Galectin (lgals3l), Danio rerio

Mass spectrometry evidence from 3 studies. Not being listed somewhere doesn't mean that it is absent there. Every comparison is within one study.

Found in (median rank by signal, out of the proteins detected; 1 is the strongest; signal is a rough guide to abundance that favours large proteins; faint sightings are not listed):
  larval trunk: rank 360 of 5700 (1 study)
  embryo: rank 820 of 7700 (1 study)
  endothelial cells: rank 450 of 2000 (1 study)